# MINDY2 (Ubiquitin carboxyl-terminal hydrolase MINDY-2) in Homo sapiens

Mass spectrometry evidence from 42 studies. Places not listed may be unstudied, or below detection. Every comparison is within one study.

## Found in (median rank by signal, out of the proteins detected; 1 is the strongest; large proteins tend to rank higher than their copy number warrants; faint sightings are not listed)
• blastocyst	#3500 of 5800 (1 study)
• embryonic stem cells	#4600 of 8100 (2 studies, 3300 to 5900)
• differentiated neural progenitor cells	#3900 of 5900 (1 study)
• iPSC-derived retinal pigment epithelium	#4500 of 7600 (1 study)
• MRC-5 cells	#4000 of 5900 (1 study)
• IMR-90 cells	#4900 of 8500 (1 study)
• HEK293 cells	#5100 of 8800 (2 studies, 4600 to 5600)
• ARPE-19 cells	#5000 of 8300 (1 study)
• iPSC-derived midbrain progenitor cells	#4600 of 6700 (1 study)
• embryoid bodies	#5500 of 8900 (1 study)
• iPSC-derived neurons	#5400 of 8200 (2 studies, 5200 to 5600)
• prefrontal cortex	#5600 of 8500 (1 study)
• induced neurons	#5700 of 8700 (2 studies, 5100 to 6200)
• foreskin fibroblasts	#5800 of 8800 (1 study)

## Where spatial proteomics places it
• plasma membrane	HEK293 cells
• lysosome	SGBS preadipocytes

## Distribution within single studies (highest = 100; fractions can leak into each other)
• CAL-51 cells 100, BT-20 cells 65, HCC1143 cells 49, HCC1419 cells 30, down to MCF7 cells 17
• MDA-MB-453 cells 100, HCC1937 cells 86, SUM185PE cells 77, HCC1599 cells 62, down to BT-549 cells 44
• HPB-ALL cells 100, MOLT-16 cells 69, MOLT-17 cells 56, Jurkat cells 49, down to P12-ICHIKAWA cells 17

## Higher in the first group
• osteogenic induction for 14 days vs growth medium (day 0), mock control cells [human ASC/TERT1 adipose-derived mesenchymal stem cells carrying an empty vector]: 2.5× (n=3)
• SARS-CoV-2 infection (24 h) vs mock [human Calu-3 cells]: 1.3× (n=3)
• FBL knockdown vs scrambled control, 96 h [cultured human cells]: 1.8× (n=3)
• YRDC knockdown vs control knockdown, both in high threonine medium [human GSC456 glioblastoma stem cells]: 1.4× (n=4)
• replicative senescent vs proliferative [NP-40-insoluble fraction of human IMR90 lung fibroblasts]: 1.5× (n=4)
• ATG12 knockout vs wild type [human H9 embryonic stem cell-derived induced neurons at day 20 of differentiation]: 1.3× (n=4)
• day 17 of differentiation vs day 0 [human induced pluripotent stem cells differentiated into keratinocytes in culture]: 1.8× (n=5)
• day 3 vs day 0 of neuronal induction, 3D culture [human ReNcell neural stem cells differentiated into neurons]: 1.4× (n=2)
• day 8 vs day 0 of neuronal induction, 3D culture [human ReNcell neural stem cells differentiated into neurons]: 1.6× (n=2)
• day 18 vs day 0 of neuronal induction, 3D culture [human ReNcell neural stem cells differentiated into neurons]: 1.7× (n=2)
• aging vs control [human WI-38 fibroblast cells]: 1.8×

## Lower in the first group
• hypoxia (1% O2, 1 week) vs normoxia (21% O2) [human HEK293 wild-type cells]: 1.5× (n=3)
• cysteine-free medium vs complete medium (24 h) [human HEK293T cells]: 2.3× (n=4)
• MG132 vs DMSO in cysteine-free medium [human HEK293T cells]: 2.1× (n=4)
• MLN4924 vs DMSO in cysteine-free medium [human HEK293T cells]: 3.2× (n=4)
• RSL3 vs vehicle (DMSO) [human HT-1080 fibrosarcoma cells]: 1.3× (n=3)
• Inflachromene (5 days) vs untreated [proliferative early-passage human IMR90 lung fibroblasts]: 1.7× (n=3)
• day 2 vs day 0 of neuronal differentiation [H9 human embryonic stem cells differentiating into induced neurons by NGN2 induction]: 1.3× (n=2)
• day 4 vs day 0 of neuronal differentiation [H9 human embryonic stem cells differentiating into induced neurons by NGN2 induction]: 1.7× (n=2)
• day 6 vs day 0 of neuronal differentiation [H9 human embryonic stem cells differentiating into induced neurons by NGN2 induction]: 1.6× (n=2)
• iPSC 201B7 vs parental dermal fibroblasts [human induced pluripotent stem cells 201B7 vs human dermal fibroblasts HDF1388 in culture]: 4.6× (n=3)
• TNFα and IL-1β stimulation (14 days) vs unstimulated [small extracellular vesicles from the supernatant of human iPSC-derived astrocytes]: 2.2× (n=5)
• passage 0 vs day 17 of differentiation [human induced pluripotent stem cells differentiated into keratinocytes in culture]: 1.9× (n=5)
• day 3 of neuronal differentiation vs undifferentiated iPSCs [human KOLF2.1J iPSCs differentiated into neurons in culture]: 1.6× (n=5)
• chronic BRAF-inhibitor resistant vs parental, both DMSO-treated [human K029A melanoma cells]: 1.9× (n=3)

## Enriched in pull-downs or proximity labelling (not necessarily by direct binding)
• ubiquitin pull-down vs empty beads [Strep-Tactin pull-downs from human HEK293T cell lysate]: quantified only in ubiquitin (n=3)
• late endosome/lysosome APEX2 (LAMTOR1) vs cytosolic APEX2 (NES) [streptavidin pull-downs of APEX2-biotinylated proteins from human HEK293T cells]: 3.6× (n=3)

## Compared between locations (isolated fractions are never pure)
• extracellular vesicles vs whole cell lysate [Homo sapiens trophectoderm stem cells]: quantified only in EVs (n=6)

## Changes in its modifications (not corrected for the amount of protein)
• S558 phosphorylation (Q8NBR6): CRP-XL (10 µg/ml, 5 min) vs resting [washed blood platelets from healthy adult volunteers]: 4.4× higher (n=5)
• S62 phosphorylation (Q8NBR6): DYRK1A(WT)-SFB overexpression vs parental [human RPE-1 retinal pigment epithelial cells]: 1.6× higher (n=4)
• S62 phosphorylation (Q8NBR6): kinase-dead DYRK1A(K188R)-SFB vs wild-type DYRK1A-SFB overexpression [human RPE-1 retinal pigment epithelial cells]: 1.9× lower (n=4)
• S72 phosphorylation (Q8NBR6): 10% serum (10 min) vs untreated [human HaCaT cells]: 37× lower (n=4)
• S94 phosphorylation (Q8NBR6): RICTOR shRNA vs scrambled shRNA, both not irradiated [human ACHN kidney cancer cells with RICTOR shRNA vs human ACHN kidney cancer cells with scrambled shRNA]: 2.9× higher (n=4)
• S94 phosphorylation (Q8NBR6): CRP-XL (10 µg/ml, 5 min) vs resting [washed blood platelets from healthy adult volunteers]: 1.9× higher (n=5)
• S94 phosphorylation (Q8NBR6): 10% serum (10 min) vs untreated [human ML-1 cells]: 31× higher (n=4)